Title: OTULIN – OTU deubiquitinase with linear linkage specificity in Chlorocebus sabaeus [A0A0D9RXG5]

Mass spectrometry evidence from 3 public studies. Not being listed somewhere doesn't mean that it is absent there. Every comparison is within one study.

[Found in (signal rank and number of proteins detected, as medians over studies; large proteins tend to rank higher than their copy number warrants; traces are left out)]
Vero E6 cells (Chlorocebus sabaeus with Severe acute respiratory syndrome coronavirus 2)	#1200 of 5200 (2 studies, 850 to 1500)
Vero E6 cells	#1200 of 5100 (2 studies, 870 to 1500)
COS-7 cells	#3500 of 7900 (1 study)